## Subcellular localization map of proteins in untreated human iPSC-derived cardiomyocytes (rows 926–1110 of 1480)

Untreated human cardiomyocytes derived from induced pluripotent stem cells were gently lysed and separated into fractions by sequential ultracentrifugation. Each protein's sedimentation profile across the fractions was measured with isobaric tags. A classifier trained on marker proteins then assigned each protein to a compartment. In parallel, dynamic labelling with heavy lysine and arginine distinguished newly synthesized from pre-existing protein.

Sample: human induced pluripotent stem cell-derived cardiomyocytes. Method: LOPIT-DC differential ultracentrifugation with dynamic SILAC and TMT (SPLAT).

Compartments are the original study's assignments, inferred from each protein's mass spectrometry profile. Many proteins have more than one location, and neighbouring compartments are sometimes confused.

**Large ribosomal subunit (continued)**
- RPL18A – Large ribosomal subunit protein eL20
- RPL19 – Large ribosomal subunit protein eL19
- RPL21 – Large ribosomal subunit protein eL21
- RPL22 – Large ribosomal subunit protein eL22
- RPL23 – Large ribosomal subunit protein uL14
- RPL23A – Large ribosomal subunit protein uL23
- RPL24 – Large ribosomal subunit protein eL24
- RPL26 – Large ribosomal subunit protein uL24
- RPL27 – Large ribosomal subunit protein eL27
- RPL27A – Large ribosomal subunit protein uL15
- RPL28 – Large ribosomal subunit protein eL28
- RPL29 – Large ribosomal subunit protein eL29
- RPL3 – Large ribosomal subunit protein uL3
- RPL30 – Large ribosomal subunit protein eL30
- RPL31 – Large ribosomal subunit protein eL31
- RPL32 – Large ribosomal subunit protein eL32
- RPL34 – Large ribosomal subunit protein eL34
- RPL35 – Large ribosomal subunit protein uL29
- RPL35A – Large ribosomal subunit protein eL33
- RPL36 – Large ribosomal subunit protein eL36
- RPL36A – Large ribosomal subunit protein eL42
- RPL37 – Large ribosomal subunit protein eL37
- RPL37A – Large ribosomal subunit protein eL43
- RPL38 – Large ribosomal subunit protein eL38
- RPL4 – Large ribosomal subunit protein uL4
- RPL5 – Large ribosomal subunit protein uL18
- RPL6 – Large ribosomal subunit protein eL6
- RPL7 – Large ribosomal subunit protein uL30
- RPL7A – Large ribosomal subunit protein eL8
- RPL8 – Large ribosomal subunit protein uL2
- RPL9 – Large ribosomal subunit protein uL6
- RPLP0 – Large ribosomal subunit protein uL10
- RPLP2 – Large ribosomal subunit protein P2
- RTCB – RNA-splicing ligase RtcB homolog
- SBDS – Ribosome maturation protein SBDS
- SERBP1 – SERPINE1 mRNA-binding protein 1
- SLTM – SAFB-like transcription modulator: annotated in UniProt as nucleus
- SRSF10 – Serine/arginine-rich splicing factor 10
- TAF15 – TATA-binding protein-associated factor 2N
- TARDBP – TAR DNA-binding protein 43
- TIA1 – Cytotoxic granule associated RNA binding protein TIA1
- TIAL1 – Nucleolysin TIAR
- ZC3H15 – Zinc finger CCCH domain-containing protein 15

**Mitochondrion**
- AARS2 – Alanine--tRNA ligase, mitochondrial
- AASS – Alpha-aminoadipic semialdehyde synthase, mitochondrial
- ABAT – 4-aminobutyrate aminotransferase, mitochondrial
- ABCB7 – Iron-sulfur clusters transporter ABCB7, mitochondrial
- ABHD10 – Palmitoyl-protein thioesterase ABHD10, mitochondrial
- ACAA2 – 3-ketoacyl-CoA thiolase, mitochondrial
- ACAD8 – Isobutyryl-CoA dehydrogenase, mitochondrial
- ACAD9 – Complex I assembly factor ACAD9, mitochondrial
- ACADM – Medium-chain specific acyl-CoA dehydrogenase, mitochondrial
- ACADS – Short-chain specific acyl-CoA dehydrogenase, mitochondrial
- ACADSB – Short/branched chain specific acyl-CoA dehydrogenase, mitochondrial
- ACADVL – Very long-chain specific acyl-CoA dehydrogenase, mitochondrial
- ACAT1 – Acetyl-CoA acetyltransferase, mitochondrial
- ACO2 – Aconitate hydratase, mitochondrial
- ACOT13 – Acyl-coenzyme A thioesterase 13
- ACOT9 – Acyl-coenzyme A thioesterase 9, mitochondrial
- ACSF2 – Medium-chain acyl-CoA ligase ACSF2, mitochondrial
- ACSF3 – Malonate--CoA ligase ACSF3, mitochondrial
- AFG3L2 – Mitochondrial inner membrane m-AAA protease component AFG3L2
- AGK – Acylglycerol kinase, mitochondrial
- AIFM1 – Apoptosis-inducing factor 1, mitochondrial
- AK2 – Adenylate kinase 2, mitochondrial
- AK3 – GTP:AMP phosphotransferase AK3, mitochondrial
- AK4 – Adenylate kinase 4, mitochondrial
- ALDH18A1 – Delta-1-pyrroline-5-carboxylate synthase
- ALDH1B1 – Aldehyde dehydrogenase X, mitochondrial
- ALDH2 – Aldehyde dehydrogenase, mitochondrial
- ALDH4A1 – Delta-1-pyrroline-5-carboxylate dehydrogenase, mitochondrial
- ALDH5A1 – Succinate-semialdehyde dehydrogenase, mitochondrial
- ALDH6A1 – Methylmalonate-semialdehyde/malonate-semialdehyde dehydrogenase [acylating], mitochondrial
- AMT – Aminomethyltransferase, mitochondrial
- APOO – MICOS complex subunit MIC26
- APOOL – MICOS complex subunit MIC27
- ARMCX1 – Armadillo repeat-containing X-linked protein 1
- ATAD1 – Outer mitochondrial transmembrane helix translocase
- ATAD3A – ATPase family AAA domain-containing protein 3A
- ATP5F1A – ATP synthase F(1) complex subunit alpha, mitochondrial
- ATP5F1B – ATP synthase F(1) complex subunit beta, mitochondrial
- ATP5F1C – ATP synthase F(1) complex subunit gamma, mitochondrial
- ATP5F1D – ATP synthase F(1) complex subunit delta, mitochondrial
- ATP5IF1 – ATPase inhibitor, mitochondrial
- ATP5ME – ATP synthase F(0) complex subunit e, mitochondrial
- ATP5MF – ATP synthase F(0) complex subunit f, mitochondrial
- ATP5MG – ATP synthase F(0) complex subunit g, mitochondrial
- ATP5MK – ATP synthase F(0) complex subunit k, mitochondrial
- ATP5PB – ATP synthase peripheral stalk subunit b, mitochondrial
- ATP5PD – ATP synthase peripheral stalk subunit d, mitochondrial
- ATP5PO – ATP synthase peripheral stalk subunit OSCP, mitochondrial
- ATPAF2 – ATP synthase mitochondrial F1 complex assembly factor 2
- BCAT2 – Branched-chain-amino-acid aminotransferase, mitochondrial
- BCKDHA – 2-oxoisovalerate dehydrogenase subunit alpha, mitochondrial
- BCKDHB – 2-oxoisovalerate dehydrogenase subunit beta, mitochondrial
- BCL2L13 – Bcl-2-like protein 13
- BDH1 – D-beta-hydroxybutyrate dehydrogenase, mitochondrial
- BPHL – Serine hydrolase BPHL
- BSG – Basigin: annotated in UniProt as melanosome and cell membrane
- C1QBP – Complement component 1 Q subcomponent-binding protein, mitochondrial
- CARS2 – Probable cysteine--tRNA ligase, mitochondrial
- CBR4 – 3-oxoacyl-[acyl-carrier-protein] reductase
- CCDC51 – Mitochondrial potassium channel
- CCDC90B – Coiled-coil domain-containing protein 90B, mitochondrial
- CEND1 – Cell cycle exit and neuronal differentiation protein 1: annotated in UniProt as membrane
- CHCHD3 – MICOS complex subunit MIC19
- CHCHD4 – Mitochondrial intermembrane space import and assembly protein 40
- CHCHD6 – MICOS complex subunit MIC25
- CISD1 – CDGSH iron-sulfur domain-containing protein 1
- CKMT2 – Creatine kinase S-type, mitochondrial
- CLIC5 – Chloride intracellular channel protein 5
- CLPB – Mitochondrial disaggregase
- CLPP – ATP-dependent Clp protease proteolytic subunit, mitochondrial
- CLYBL – Citramalyl-CoA lyase, mitochondrial
- COA3 – Cytochrome c oxidase assembly factor 3 homolog, mitochondrial
- COQ9 – Ubiquinone biosynthesis protein COQ9, mitochondrial
- COX17 – Cytochrome c oxidase copper chaperone
- COX4I1 – Cytochrome c oxidase subunit 4 isoform 1, mitochondrial
- COX5A – Cytochrome c oxidase subunit 5A, mitochondrial
- COX5B – Cytochrome c oxidase subunit 5B, mitochondrial
- COX6B1 – Cytochrome c oxidase subunit 6B1
- COX6C – Cytochrome c oxidase subunit 6C
- COX7A2 – Cytochrome c oxidase subunit 7A2, mitochondrial
- COX7A2L – Cytochrome c oxidase subunit 7A2-like, mitochondrial
- COX7B – Cytochrome c oxidase subunit 7B, mitochondrial
- COX7C – Cytochrome c oxidase subunit 7C, mitochondrial
- CPOX – Oxygen-dependent coproporphyrinogen-III oxidase, mitochondrial
- CPT2 – Carnitine O-palmitoyltransferase 2, mitochondrial
- CRAT – Carnitine O-acetyltransferase
- CS – Citrate synthase, mitochondrial
- CYB5R1 – NADH-cytochrome b5 reductase 1: annotated in UniProt as membrane
- CYC1 – Cytochrome c1, heme protein, mitochondrial
- CYCS – Cytochrome c
- DAP3 – Small ribosomal subunit protein mS29
- DARS2 – Aspartate--tRNA ligase, mitochondrial
- DBT – Lipoamide acyltransferase component of branched-chain alpha-keto acid dehydrogenase complex, mitochondrial
- DECR1 – 2,4-dienoyl-CoA reductase [(3E)-enoyl-CoA-producing], mitochondrial
- DGLUCY – D-glutamate cyclase, mitochondrial
- DIABLO – Diablo IAP-binding mitochondrial protein
- DLAT – Dihydrolipoyllysine-residue acetyltransferase component of pyruvate dehydrogenase complex, mitochondrial
- DLD – Dihydrolipoyl dehydrogenase, mitochondrial
- DLST – Dihydrolipoyllysine-residue succinyltransferase component of 2-oxoglutarate dehydrogenase complex, mitochondrial
- DMAC2L – ATP synthase subunit s, mitochondrial
- DNAJA3 – DnaJ homolog subfamily A member 3, mitochondrial
- DNAJC11 – DnaJ homolog subfamily C member 11
- DNAJC19 – Mitochondrial import inner membrane translocase subunit TIM14
- EARS2 – Nondiscriminating glutamyl-tRNA synthetase EARS2, mitochondrial
- ECH1 – Delta(3,5)-Delta(2,4)-dienoyl-CoA isomerase, mitochondrial
- ECHS1 – Enoyl-CoA hydratase, mitochondrial
- ECI1 – Enoyl-CoA delta isomerase 1, mitochondrial
- ETFA – Electron transfer flavoprotein subunit alpha, mitochondrial
- ETFB – Electron transfer flavoprotein subunit beta
- ETFDH – Electron transfer flavoprotein-ubiquinone oxidoreductase, mitochondrial
- ETHE1 – Persulfide dioxygenase ETHE1, mitochondrial
- EXOG – Nuclease EXOG, mitochondrial
- FAHD1 – Oxaloacetate tautomerase FAHD1, mitochondrial
- FAM136A – Protein FAM136A
- FAM162A – Protein FAM162A
- FAM210A – Protein FAM210A
- FDXR – NADPH:adrenodoxin oxidoreductase, mitochondrial
- FECH – Ferrochelatase, mitochondrial
- FH – Fumarate hydratase, mitochondrial
- GADD45GIP1 – Large ribosomal subunit protein mL64
- GCDH – Glutaryl-CoA dehydrogenase, mitochondrial
- GCSH – Glycine cleavage system H protein, mitochondrial
- GFM1 – Elongation factor G, mitochondrial
- GFM2 – Ribosome-releasing factor 2, mitochondrial
- GLRX5 – Glutaredoxin-related protein 5, mitochondrial
- GLUD1 – Glutamate dehydrogenase 1, mitochondrial
- GOT2 – Aspartate aminotransferase, mitochondrial
- GPD2 – Glycerol-3-phosphate dehydrogenase, mitochondrial
- GRPEL1 – GrpE protein homolog 1, mitochondrial
- HADH – Hydroxyacyl-coenzyme A dehydrogenase, mitochondrial
- HADHA – Trifunctional enzyme subunit alpha, mitochondrial
- HADHB – Trifunctional enzyme subunit beta, mitochondrial
- HARS2 – Histidine--tRNA ligase, mitochondrial
- HCCS – Holocytochrome c-type synthase
- HIBADH – 3-hydroxyisobutyrate dehydrogenase, mitochondrial
- HIBCH – 3-hydroxyisobutyryl-CoA hydrolase, mitochondrial
- HINT2 – Adenosine 5'-monophosphoramidase HINT2
- HK1 – Hexokinase-1
- HSD17B10 – 3-hydroxyacyl-CoA dehydrogenase type-2
- HSD17B8 – (3R)-3-hydroxyacyl-CoA dehydrogenase
- HSDL1 – Inactive hydroxysteroid dehydrogenase-like protein 1
- HSDL2 – Hydroxysteroid dehydrogenase-like protein 2